**Equus caballus CCDC22 Coiled-coil domain-containing protein 22**

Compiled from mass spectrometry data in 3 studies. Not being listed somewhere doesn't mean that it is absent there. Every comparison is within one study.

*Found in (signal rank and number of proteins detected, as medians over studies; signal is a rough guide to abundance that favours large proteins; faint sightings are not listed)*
- myofibroblasts; rank 1000 of 3200 (1 study)
- right atrium; rank 1700 of 4800 (1 study)
- right ventricle; rank 1700 of 4600 (1 study)
- left ventricle; rank 1700 of 4500 (1 study)
- left atrium; rank 1800 of 4500 (1 study)
- superficial digital flexor tendon; rank 1800 of 4600 (1 study)
- deep digital flexor tendon; rank 1800 of 3900 (1 study)
- common digital extensor tendon; rank 1800 of 3800 (1 study)